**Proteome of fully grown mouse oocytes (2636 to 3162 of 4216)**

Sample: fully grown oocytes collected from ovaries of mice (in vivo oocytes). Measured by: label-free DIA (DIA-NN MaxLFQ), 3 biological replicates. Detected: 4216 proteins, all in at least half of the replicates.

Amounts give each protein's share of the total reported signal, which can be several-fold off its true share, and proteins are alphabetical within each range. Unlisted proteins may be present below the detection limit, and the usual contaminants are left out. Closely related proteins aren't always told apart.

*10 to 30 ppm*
Acyl-CoA-binding domain-containing protein 5 (Acbd5); Fructose-bisphosphate aldolase C (Aldoc); Anaphase-promoting complex subunit 5 (Anapc5); Anaphase-promoting complex subunit 7 (Anapc7); RNA helicase aquarius (Aqr); Arfaptin-2 (Arfip2); ADP-ribosylation factor-like protein 5A (Arl5a); Activating signal cointegrator 1 complex subunit 3 (Ascc3); Autophagy-related protein 2 homolog A (Atg2a); BPTF-associated chromatin complex component 1 (Bacc1); B-cell receptor-associated protein 29 (Bcap29); Transcription factor BTF3 homolog 4 (Btf3l4); Calmodulin-regulated spectrin-associated protein 3 (Camsap3); Cell division cycle protein 23 homolog (Cdc23).
Centrosomal protein of 72 kDa (Cep72); CAP-Gly domain-containing linker protein 2 (Clip2); COMM domain-containing protein 2 (Commd2); Tyrosine-protein kinase CSK (Csk); ATP-dependent RNA helicase DHX29 (Dhx29); Dedicator of cytokinesis protein 1 (Dock1); Ectonucleotide pyrophosphatase/phosphodiesterase family member 1 (Enpp1); 40-kDa huntingtin-associated protein (F8a1); F-box and leucine-rich repeat protein 18 (Fbxl18); F-box only protein 7 (Fbxo7); F-box and WD-40 domain protein 17 (Fbxw17); Furin (Furin); Golgi-specific brefeldin A-resistance guanine nucleotide exchange factor 1 (Gbf1); Glypican-4 (Gpc4).
HAUS augmin-like complex subunit 5 (Haus5); Integrator complex subunit 4 (Ints4); Kinesin-like protein KIF16B (Kif16b); LEM domain-containing protein 2 (Lemd2); LIM domain kinase 2 (Limk2); Cell growth-regulating nucleolar protein (Lyar); Amine oxidase [flavin-containing] A (Maoa); Mediator of DNA damage checkpoint protein 1 (Mdc1); Mediator of RNA polymerase II transcription subunit 1 (Med1); Mediator of RNA polymerase II transcription subunit 17 (Med17); Ubiquitin carboxyl-terminal hydrolase MINDY-1 (Mindy1); Motile sperm domain-containing protein 1 (Mospd1); Large ribosomal subunit protein uL4m (Mrpl4); Mitochondrial amidoxime reducing component 2 (Mtarc2).
Protein LYRIC (Mtdh); phosphatidylinositol-3,5-bisphosphate 3-phosphatase (Mtmr3); Mitochondrial ubiquitin ligase activator of NFKB 1 (Mul1); Unconventional myosin-IXb (Myo9b); Serine/threonine-protein kinase Nek1 (Nek1); Nuclear transcription factor, X-box binding-like 1 (Nfxl1); Neuronal pentraxin-2 (Nptx2); Nuclear pore complex protein Nup153 (Nup153); 2-oxoglutarate and iron-dependent oxygenase domain-containing protein 2 (Ogfod2); Progestin and adipoQ receptor family member 3 (Paqr3); Xaa-Pro dipeptidase (Pepd); PiggyBac transposable element-derived protein 5 (Pgbd5); Phosphatidylinositol glycan anchor biosynthesis, class G (Pigg); Pleckstrin (Plek).
Mitochondrial-processing peptidase subunit beta (Pmpcb); DNA polymerase iota (Poli); Peptidyl-prolyl cis-trans isomerase-like 4 (Ppil4); Serine/threonine-protein phosphatase 6 regulatory subunit 1 (Ppp6r1); cAMP-dependent protein kinase type II-beta regulatory subunit (Prkar2b); Protein arginine N-methyltransferase 3 (Prmt3); tRNA pseudouridine synthase-like 1 (Pusl1); Rap guanine nucleotide exchange factor-like 1 (Rapgefl1); Receptor-interacting serine/threonine-protein kinase 1 (Ripk1); Signal peptidase complex catalytic subunit SEC11C (Sec11c); CMP-sialic acid transporter (Slc35a1); U5 small nuclear ribonucleoprotein 40 kDa protein (Snrnp40); Signal peptidase complex subunit 2 (Spcs2); Kunitz-type protease inhibitor 1 (Spint1).
Metalloreductase STEAP3 (Steap3); Syntaxin-18 (Stx18); Syntaxin-4 (Stx4); Small ubiquitin-related modifier 1 (Sumo1); Synaptonemal complex central element protein 2 (Syce2); Transforming acidic coiled-coil-containing protein 1 (Tacc1); Threonine--tRNA ligase, mitochondrial (Tars2); Transcription elongation factor A protein 1 (Tcea1); Treacle protein (Tcof1); Thyroid hormone receptor-associated protein 3 (Thrap3); Transmembrane 9 superfamily member (Tm9sf5); Mechanosensitive cation channel TMEM63B (Tmem63b); TATA element modulatory factor (Tmf1); Trafficking protein particle complex subunit (Trappc1).
Thioredoxin reductase 3 (Txnrd3); Ubiquitin carboxyl-terminal hydrolase 16 (Usp16); VPS9 domain-containing protein 1 (Vps9d1); WASH complex subunit 2 (Washc2); ATPase WRNIP1 (Wrnip1); Zinc finger FYVE domain-containing protein 16 (Zfyve16).

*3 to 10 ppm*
AP2-associated protein kinase 1 (Aak1); ATP-binding cassette sub-family D member 1 (Abcd1); Actin-binding LIM protein 2 (Ablim2); Costars family protein ABRACL (Abracl); BRISC complex subunit Abraxas 2 (Abraxas2); Acyl-CoA dehydrogenase family member 11 (Acad11); Peroxisomal acyl-coenzyme A oxidase 1 (Acox1); Malonate--CoA ligase ACSF3, mitochondrial (Acsf3); Uncharacterized aarF domain-containing protein kinase 2 (Adck2); ADP-ribosylhydrolase ARH3 (Adprs); Adenylosuccinate synthetase isozyme 1 (Adss1); ATPase family gene 2 protein homolog A (Afg2a); Mitochondrial inner membrane m-AAA protease component AFG3L1 (Afg3l1); Protein argonaute-3 (Ago3); 1-acyl-sn-glycerol-3-phosphate acyltransferase alpha (Agpat1); 1-acyl-sn-glycerol-3-phosphate acyltransferase beta (Agpat2); Anterior gradient protein 3 (Agr3); A kinase anchor protein 11 (Akap11).
Anaphase-promoting complex subunit 2 (Anapc2); Anaphase-promoting complex subunit 4 (Anapc4); Serine/threonine-protein phosphatase 6 regulatory ankyrin repeat subunit B (Ankrd44); Adaptor protein complex AP-1, sigma 1 (Ap1s1); Amyloid beta precursor protein binding family B member 1 (Apbb1); Serine/threonine-protein kinase A-Raf (Araf); Arf-GAP with Rho-GAP domain, ANK repeat and PH domain-containing protein 2 (Arap2); ADP-ribosylation factor GTPase-activating protein 2 (Arfgap2); Brefeldin A-inhibited guanine nucleotide-exchange protein 3 (Arfgef3); ADP-ribosylation factor-related protein 1 (Arfrp1); Splicing regulator ARVCF (Arvcf); Adipocyte-related X-chromosome expressed sequence 1 (Arxes1/Arxes2); Arsenite methyltransferase (As3mt); Arf-GAP with SH3 domain, ANK repeat and PH domain-containing protein 1 (Asap1); Arf-GAP with SH3 domain, ANK repeat and PH domain-containing protein 2 (Asap2); Activating signal cointegrator 1 complex subunit 1 (Ascc1); ATPase family, AAA domain containing 2B (Atad2b); Autophagy-related protein 101 (Atg101).
Autophagy-related protein 9A (Atg9a); Phospholipid-transporting ATPase IH (Atp11a); Phospholipid-transporting ATPase IF (Atp11b); Calcium-transporting ATPase type 2C member 2 (Atp2c2); Serine/threonine-protein kinase ATR (Atr); BRISC and BRCA1-A complex member 1 (Babam1); BAG family molecular chaperone regulator 4 (Bag4); BAR/IMD domain-containing adapter protein 2-like 1 (Baiap2l1); Biogenesis of lysosome-related organelles complex 1 subunit 5 (Bloc1s5); Bone morphogenetic protein 15 (Bmp15); Serine/threonine-protein kinase B-raf (Braf); BSD domain-containing protein 1 (Bsdc1); Voltage-dependent calcium channel subunit alpha-2/delta-1 (Cacna2d1); Calmodulin-regulated spectrin-associated protein 1 (Camsap1); Chromobox protein homolog 1 (Cbx1); Coiled-coil domain-containing protein 126 (Ccdc126); Coiled-coil domain-containing protein 127 (Ccdc127); OX-2 membrane glycoprotein (Cd200).
Translation initiation factor eIF2 assembly protein (Cdc123); Cell division cycle 5-like protein (Cdc5l); Cerebellar degeneration-related protein 2 (Cdr2); Cell adhesion molecule CEACAM2 (Ceacam2); Centromere-associated protein E (Cenpe); Centromere protein Q (Cenpq); Centrosomal protein of 131 kDa (Cep131); Centrosomal protein of 85 kDa (Cep85); Centrin-2 (Cetn2); Cilia- and flagella-associated protein 36 (Cfap36); Chromatin assembly factor 1 subunit B (Chaf1b); Chromodomain-helicase-DNA-binding protein 9 (Chd9); Calcium homeostasis endoplasmic reticulum protein (Cherp); Chromogranin-A (Chga); Rab proteins geranylgeranyltransferase component A 1 (Chm); Chromosome transmission fidelity protein 18 homolog (Chtf18); CDGSH iron-sulfur domain-containing protein 1 (Cisd1); CLIP-associating protein 1 (Clasp1).
CCR4-NOT transcription complex subunit 8 (Cnot8); Centriolin (Cntrl); Conserved oligomeric Golgi complex subunit 1 (Cog1); Collagen alpha-5(VI) chain (Col6a5); COMM domain-containing protein 10 (Commd10); Coronin-7 (Coro7); Carboxypeptidase D (Cpd); Peroxisomal carnitine O-octanoyltransferase (Crot); Cleavage stimulation factor subunit 2 tau variant (Cstf2t); C-terminal-binding protein 1 (Ctbp1); Protein CASP (Cux1); Cytochrome P450 20A1 (Cyp20a1); CYFIP-related Rac1 interactor B (Cyrib); D-2-hydroxyglutarate dehydrogenase, mitochondrial (D2hgdh); DAZ-associated protein 1 (Dazap1); DDB1- and CUL4-associated factor 7 (Dcaf7); DNA cross-link repair 1A protein (Dclre1a); Dynactin subunit 5 (Dctn5).
Probable ATP-dependent RNA helicase DDX41 (Ddx41); DENN domain-containing protein 1A (Dennd1a); Diacylglycerol kinase epsilon (Dgke); Dihydroorotate dehydrogenase (quinone), mitochondrial (Dhodh); ATP-dependent RNA helicase DHX30 (Dhx30); Probable ATP-dependent RNA helicase DHX40 (Dhx40); ATP-dependent RNA helicase DHX8 (Dhx8); Protein diaphanous homolog 3 (Diaph3); Divergent protein kinase domain 1B (Dipk1b); H/ACA ribonucleoprotein complex subunit DKC1 (Dkc1); DNA methyltransferase 1-associated protein 1 (Dmap1); DnaJ homolog subfamily C member 15 (Dnajc15); DnaJ homolog subfamily C member 5 (Dnajc5); DnaJ homolog subfamily C member 8 (Dnajc8); Dedicator of cytokinesis protein 5 (Dock5); Dedicator of cytokinesis protein 7 (Dock7); Dolichol-phosphate mannosyltransferase subunit 3 (Dpm3); Dipeptidyl peptidase 2 (Dpp7).
Dihydropyrimidinase-related protein 2 (Dpysl2); Dystonin (Dst); Dual serine/threonine and tyrosine protein kinase (Dstyk); Deoxyuridine 5'-triphosphate nucleotidohydrolase (Dut); Dynein light chain 2, cytoplasmic (Dynll2); Dysferlin (Dysf); Transcription factor E2F4 (E2f4); Protein ecdysoneless homolog (Ecd); Protein ECT2 (Ect2); Erythroid differentiation-related factor 1 (Edrf1); Translation initiation factor eIF2B subunit beta (Eif2b2); Eukaryotic translation initiation factor 2D (Eif2d); Eukaryotic translation initiation factor 3 subunit M (Eif3m); Elongator complex protein 2 (Elp2); ER membrane protein complex subunit 2 (Emc2); ER membrane protein complex subunit 6 (Emc6); Ectonucleoside triphosphate diphosphohydrolase 1 (Entpd1); Ectonucleoside triphosphate diphosphohydrolase 5 (Entpd5).
Band 4.1-like protein 5 (Epb41l5); Epsin 2 (Epn2); ELKS/Rab6-interacting/CAST family member 1 (Erc1); Endoplasmic reticulum-Golgi intermediate compartment protein 3 (Ergic3); Exocyst complex component 3 (Exoc3); Exocyst complex component 7 (Exoc7); Exosome complex exonuclease RRP42 (Exosc7); Exosome complex component RRP45 (Exosc9); Fanconi anemia core complex-associated protein 100 (Faap100); Protein FAM117A (Fam117a); Protein FAM162A (Fam162a); Fam193a; Protein FAM234A (Fam234a); FERM, ARHGEF and pleckstrin domain-containing protein 2 (Farp2); F-box/LRR-repeat protein 4 (Fbxl4); F-BAR and double SH3 domains protein 1 (Fchsd1); Farnesyl pyrophosphate synthase (Fdps); Fibroblast growth factor receptor (Fgfr2).
Forkhead box protein O3 (Foxo3); FRY microtubule binding protein (Fry); Ferritin heavy chain (Fth1); Polypeptide N-acetylgalactosaminyltransferase 1 (Galnt1); Transcriptional repressor p66 alpha (Gatad2a); GDP-L-fucose synthase (Gfus); ADP-ribosylation factor-binding protein GGA2 (Gga2); Geranylgeranyl pyrophosphate synthase (Ggps1); GH3 domain-containing protein (Ghdc); Glucose-induced degradation protein 8 homolog (Gid8); ARF GTPase-activating protein GIT1 (Git1); GIT ArfGAP 2 (Git2); Gap junction alpha-1 protein (Gja1); Beta-galactosidase-1-like protein 2 (Glb1l2); D-glucuronyl C5-epimerase (Glce); mRNA export factor GLE1 (Gle1); Guanine nucleotide binding protein (G protein), beta 2 (Gnb2); Glucosamine-6-phosphate deaminase 1 (Gnpda1).
Glycerol-3-phosphate acyltransferase 2, mitochondrial (Gpat2); GPN-loop GTPase 3 (Gpn3); G-protein coupled receptor family C group 5 member C (Gprc5c); GTP-binding protein 1 (Gtpbp1); L-gulonolactone oxidase (Gulo); HAUS augmin-like complex subunit 1 (Haus1); Holocytochrome c-type synthase (Hccs); Host cell factor 1 (Hcfc1); HEAT repeat-containing protein 5B (Heatr5b); HECT domain E3 ubiquitin protein ligase 4 (Hectd4); E3 ubiquitin-protein ligase HERC2 (Herc2); Hexosaminidase D (Hexd); Adenosine 5'-monophosphoramidase HINT3 (Hint3); Abasic site processing protein HMCES (Hmces); Heterogeneous nuclear ribonucleoprotein A/B (Hnrnpab); BLOC-2 complex member HPS3 (Hps3); Hemopexin (Hpx); 11-beta-hydroxysteroid dehydrogenase type 2 (Hsd11b2).
Heat shock factor 2-binding protein (Hsf2bp); Protein HTATIP2 (Htatip2); Isopentenyl-diphosphate Delta-isomerase 1 (Idi1); Insulin-like growth factor 1 receptor (Igf1r); Interleukin enhancer-binding factor 2 (Ilf2); Inositol polyphosphate 1-phosphatase (Inpp1); Phosphatidylinositide phosphatase SAC2 (Inpp5f); Insulin receptor (Insr); IQ motif and SEC7 domain-containing protein 1 (Iqsec1); Interferon regulatory factor 3 (Irf3); Integrin alpha-1 (Itga1); Inter-alpha-trypsin inhibitor heavy chain H1 (Itih1); E3 ubiquitin-protein ligase Jade-2 (Jade2); Protein jagged-1 (Jag1); Cysteine-rich protein 2-binding protein (Kat14); Katanin p60 ATPase-containing subunit A-like 1 (Katnal1); KH domain-containing, RNA-binding, signal transduction-associated protein 3 (Khdrbs3); Kinesin-like protein KIF1B (Kif1b).
Kinesin-like protein KIF2C (Kif2c); Kinesin light chain (Klc2); Importin subunit alpha-4 (Kpna3); Lysosome-associated membrane glycoprotein 2 (Lamp2); Ragulator complex protein LAMTOR2 (Lamtor2); La-related protein 7 (Larp7); VIP36-like protein (Lman2l); Lon protease homolog 2, peroxisomal (Lonp2); phosphatidate phosphatase (Lpin1); Leucine-rich repeat and calponin homology domain-containing protein 1 (Lrch1); Leucine-rich repeat protein 1 (Lrr1); Leucine-rich repeat-containing protein 28 (Lrrc28); Leucine-rich repeat-containing protein 40 (Lrrc40); U7 snRNA-associated Sm-like protein LSm10 (Lsm10); Lanosterol synthase (Lss); Cation-dependent mannose-6-phosphate receptor (M6pr); Mitotic spindle assembly checkpoint protein MAD1 (Mad1l1); E3 ubiquitin-protein transferase MAEA (Maea).
Endoplasmic reticulum mannosyl-oligosaccharide 1,2-alpha-mannosidase (Man1b1); Alpha-mannosidase 2 (Man2a1); Dual specificity mitogen-activated protein kinase kinase 4 (Map2k4); Mitogen-activated protein kinase kinase kinase 20 (Map3k20); Mitogen-activated protein kinase 9 (Mapk9); Methionine--tRNA ligase, mitochondrial (Mars2); Mannose-binding protein C (Mbl2); Calcium uniporter protein, mitochondrial (Mcu); Mediator of RNA polymerase II transcription subunit 20 (Med20); Mediator of RNA polymerase II transcription subunit 23 (Med23); LRP chaperone MESD (Mesd); Methionine aminopeptidase 1 (Metap1); Methionine aminopeptidase 1D, mitochondrial (Metap1d); Large ribosomal subunit protein uL2m (Mrpl2); Large ribosomal subunit protein bL20m (Mrpl20); Large ribosomal subunit protein uL22m (Mrpl22); Large ribosomal subunit protein mL41 (Mrpl41); Large ribosomal subunit protein mL44 (Mrpl44).
Large ribosomal subunit protein mL45 (Mrpl45); Large ribosomal subunit protein mL49 (Mrpl49); Small ribosomal subunit protein uS7m (Mrps7); Small ribosomal subunit protein uS9m (Mrps9); Ribosome-recycling factor, mitochondrial (Mrrf); DNA mismatch repair protein (Msh3); NADH-ubiquinone oxidoreductase chain 4 (Mtnd4); Myosin light chain 4 (Myl4); Myomesin 2 (Myom2); Alpha-N-acetylglucosaminidase (Naglu); RNA cytidine acetyltransferase (Nat10); Condensin-2 complex subunit H2 (Ncaph2); Ncbp2 antisense 2 (head to head) (Ncbp2as2); BOS complex subunit NCLN (Ncln); Kinetochore protein NDC80 (Ndc80); Nuclear distribution protein nudE-like 1 (Ndel1); Nectin-2 (Nectin2); Serine/threonine-protein kinase Nek9 (Nek9).
Neugrin (Ngrn); Nischarin (Nisch); NPC intracellular cholesterol transporter 2 (Npc2); Nucleophosmin (Npm1); Cytosolic 5'-nucleotidase 3A (Nt5c3a); Cancer-related nucleoside-triphosphatase homolog (Ntpcr); Cytosolic Fe-S cluster assembly factor NUBP2 (Nubp2); NudC domain-containing protein 3 (Nudcd3); Nuclear pore membrane glycoprotein 210 (Nup210); Nuclear pore complex protein Nup54 (Nup54); Nuclear valosin-containing protein-like (Nvl); Occludin (Ocln); Opioid growth factor receptor (Ogfr); Origin recognition complex subunit 2 (Orc2); Oxysterol-binding protein 2 (Osbp2); tRNA N6-adenosine threonylcarbamoyltransferase (Osgep); OTU domain-containing protein 4 (Otud4); Oxidoreductase NAD-binding domain-containing protein 1 (Oxnad1).
Protein kinase C and casein kinase II substrate protein 3 (Pacsin3); Protein-arginine deiminase type-2 (Padi2); Serine/threonine-protein kinase PAK 4 (Pak4); Palladin (Palld); Protein PALS1 (Pals1); Protein PALS2 (Pals2); PAN2-PAN3 deadenylation complex catalytic subunit Pan2 (Pan2); Poly(A) polymerase alpha (Papola); PCI domain-containing protein 2 (Pcid2); Programmed cell death protein 2-like (Pdcd2l); Rod cGMP-specific 3',5'-cyclic phosphodiesterase subunit alpha (Pde6a); PDZ and LIM domain protein 5 (Pdlim5); Peroxisomal biogenesis factor 19 (Pex19); GPI inositol-deacylase (Pgap1); Phosphoacetylglucosamine mutase (Pgm3); GPI alpha-1,4-mannosyltransferase I, stabilizing subunit (Pigx); PITH domain-containing protein 1 (Pithd1); Phosphatidylinositol transfer protein beta isoform (Pitpnb).
Serine/threonine-protein kinase N2 (Pkn2); 85/88 kDa calcium-independent phospholipase A2 (Pla2g6); Tissue-type plasminogen activator (Plat); 1-phosphatidylinositol 4,5-bisphosphate phosphodiesterase gamma-1 (Plcg1); Procollagen-lysine,2-oxoglutarate 5-dioxygenase 1 (Plod1); Phospholipid phosphatase 3 (Plpp3); Bifunctional polynucleotide phosphatase/kinase (Pnkp); GDP-fucose protein O-fucosyltransferase 2 (Pofut2); DNA-directed RNA polymerases I and III subunit RPAC2 (Polr1d); DNA-directed RNA polymerases I, II, and III subunit RPABC3 (Polr2h); DNA-directed RNA polymerase II subunit RPB11 (Polr2j); Peptidyl-prolyl cis-trans isomerase-like 3 (Ppil3); Protein phosphatase 1B (Ppm1b); Palmitoyl-protein thioesterase 1 (Ppt1); PRAME like 15 (Pramel15); DNA primase small subunit (Prim1); Serine/threonine-protein kinase D1 (Prkd1); Proline dehydrogenase 1, mitochondrial (Prodh).
Prolyl-tRNA synthetase associated domain-containing protein 1 (Prorsd1); Pre-mRNA-processing factor 40 homolog A (Prpf40a); Proline/serine-rich coiled-coil protein 1 (Psrc1); Small ribosomal subunit protein mS39 (Ptcd3); Prostaglandin E synthase 2 (Ptges2); Protein tyrosine phosphatase type IVA 2 (Ptp4a2); Peptidyl-tRNA hydrolase 2, mitochondrial (Ptrh2); Pyrroline-5-carboxylate reductase 2 (Pycr2); RAB3A interacting protein (rabin3)-like 1 (Rab3il1); Rab-like protein 3 (Rabl3); DNA repair protein RAD51 homolog 2 (Rad51b); DNA repair protein RAD51 homolog 3 (Rad51c); DNA repair and recombination protein RAD54B (Rad54b); mRNA export factor (Rae1); Ankycorbin (Rai14); Ran-binding protein 3 (Ranbp3); Ras-related protein Rap-2c (Rap2c); Retinoblastoma-binding protein 5 (Rbbp5).
RanBP-type and C3HC4-type zinc finger-containing protein 1 (Rbck1); RNA-binding protein 26 (Rbm26); RNA-binding protein 44 (Rbm44); RNA 3'-terminal phosphate cyclase-like protein (Rcl1); Retinol dehydrogenase 12 (Rdh12); Refilin-A (Rflna); Rho-related GTP-binding protein RhoB (Rhob); Regulating synaptic membrane exocytosis protein 3 (Rims3); RING finger protein 214 (Rnf214); E3 ubiquitin-protein ligase RNF216 (Rnf216); RNA polymerase II-associated protein 1 (Rpap1); Rabphilin-3A (Rph3a); Regulatory solute carrier protein family 1 member 1 (Rsc1a1); Ribosomal L1 domain-containing protein 1 (Rsl1d1); Replication termination factor 2 (Rtf2); small monomeric GTPase (Sar1a); DNA-binding protein SATB1 (Satb1); S phase cyclin A-associated protein in the ER (Scaper).
Sciellin (Scel); Protein-associating with the carboxyl-terminal domain of ezrin (Scyl3); SEC24 homolog C, COPII coat complex component (Sec24c); Protein transport protein Sec61 subunit alpha isoform 1 (Sec61a1); Histone-lysine N-methyltransferase SETDB1 (Setdb1); Swi5-dependent recombination DNA repair protein 1 homolog (Sfr1); Small G protein signaling modulator 3 (Sgsm3); SH3 domain-binding glutamic acid-rich-like protein 2 (Sh3bgrl2); Protein Shroom2 (Shroom2); SID1 transmembrane family member 2 (Sidt2); Signal-induced proliferation-associated 1-like protein 1 (Sipa1l1); Src kinase-associated phosphoprotein 2 (Skap2); Solute carrier family 12 member 5 (Slc12a5); Solute carrier family 12 member 6 (Slc12a6); Proton-coupled zinc antiporter SLC30A1 (Slc30a1); Solute carrier family 38 member 10 (Slc38a10); Sodium-coupled neutral amino acid transporter 5 (Slc38a5); Cationic amino acid transporter 2 (Slc7a2).
Serine/threonine-protein kinase SMG1 (Smg1); WD40 repeat-containing protein SMU1 (Smu1); Sorting nexin-15 (Snx15); Sortilin-related receptor (Sorl1); Sp140 nuclear body protein like 2 (Sp140l2); Sperm-associated antigen 7 (Spag7); SPRY domain containing 3 (Spryd3); Serrate RNA effector molecule homolog (Srrt); Serine/threonine-protein kinase 10 (Stk10); Serine/threonine-protein kinase 24 (Stk24); Serine/threonine-protein kinase 38 (Stk38); Stathmin-2 (Stmn2); STE20-related kinase adapter protein beta (Stradb); Steryl-sulfatase (Sts); SUN domain-containing protein 1 (Sun1); Supervillin (Svil); Transcription initiation factor TFIID subunit 8 (Taf8); TBC1 domain family member 8 (Tbc1d8).
Transcription elongation factor A protein 3 (Tcea3); Protein TCL1B2 (Tcl1b2); Transcription elongation factor, mitochondrial (Tefm); Dual specificity testis-specific protein kinase 2 (Tesk2); Testis-expressed protein 19.1 (Tex19.1); Dimethyladenosine transferase 1, mitochondrial (Tfb1m); Tuftelin-interacting protein 11 (Tfip11); THO complex subunit 3 (Thoc3); TIP41-like protein (Tiprl); Transmembrane protein 104 (Tmem104); Transmembrane protein 65 (Tmem65); DNA topoisomerase 2-alpha (Top2a); Tropomyosin alpha-3 chain (Tpm3); TRAF-type zinc finger domain-containing protein 1 (Trafd1); Trafficking protein particle complex subunit 10 (Trappc10); Tripartite motif-containing protein 26 (Trim26); TRIO and F-actin-binding protein (Triobp); Short transient receptor potential channel 4-associated protein (Trpc4ap).
Transient receptor potential cation channel subfamily M member 7 (Trpm7); Hamartin (Tsc1); TSC22 domain family protein 4 (Tsc22d4); Tetratricopeptide repeat domain 13 (Ttc13); Tetratricopeptide repeat protein 17 (Ttc17); Gamma-tubulin complex component 5 (Tubgcp5); Thioredoxin domain-containing protein 11 (Txndc11); Ubiquitin-associated domain-containing protein 2 (Ubac2); Ubiquitin-associated and SH3 domain-containing protein B (Ubash3b); E2 ubiquitin-conjugating enzyme (Ube2a); SUMO-conjugating enzyme UBC9 (Ube2i); Ubiquitin-conjugating enzyme E2 J1 (Ube2j1); Ubiquitin-conjugating enzyme E2 J2 (Ube2j2); Ubiquitin-protein ligase E3C (Ube3c); E3 ubiquitin-protein ligase UBR5 (Ubr5); Protein unc-119 homolog B (Unc119b); Unconventional prefoldin RPB5 interactor (Uri1); Ubiquitin carboxyl-terminal hydrolase 20 (Usp20).
Ubiquitin carboxyl-terminal hydrolase 32 (Usp32); Ubiquitin carboxyl-terminal hydrolase 33 (Usp33); Ubiquitin carboxyl-terminal hydrolase 34 (Usp34); Ubiquitin carboxyl-terminal hydrolase 39 (Usp39); Utrophin (Utrn); Valine--tRNA ligase, mitochondrial (Vars2); Vacuolar protein sorting 13D (Vps13d); Vacuolar protein sorting-associated protein 16 homolog (Vps16); VPS35 endosomal protein-sorting factor-like (Vps35l); Syndetin (Vps50); Vacuolar protein sorting-associated protein 53 homolog (Vps53); Ribosome biogenesis protein WDR12 (Wdr12); pre-mRNA 3' end processing protein WDR33 (Wdr33); WD repeat-containing protein 7 (Wdr7); Wee1-like protein kinase 2 (Wee2); WW domain-containing oxidoreductase (Wwox); Pre-mRNA-splicing factor SYF1 (Xab2); Transcriptional coactivator YAP1 (Yap1).
3'-5' RNA helicase YTHDC2 (Ythdc2); Zinc finger and BTB domain containing 10 (Zbtb10); Zinc finger protein 638 (Zfp638); Zinc finger protein-like 1 (Zfpl1); E3 SUMO-protein ligase ZNF451 (Znf451).